## Chlorocebus sabaeus SMARCD1 SWI/SNF related, matrix associated, actin dependent regulator of chromatin, subfamily d, member 1

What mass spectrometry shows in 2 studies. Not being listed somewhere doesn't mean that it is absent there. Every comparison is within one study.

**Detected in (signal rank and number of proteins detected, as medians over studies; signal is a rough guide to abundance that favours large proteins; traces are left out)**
COS-7 cells  rank 3000 of 7900 (1 study)
Vero E6 cells (Chlorocebus sabaeus with Severe acute respiratory syndrome coronavirus 2)  rank 3900 of 6100 (1 study)
Vero E6 cells  rank 4000 of 6100 (1 study)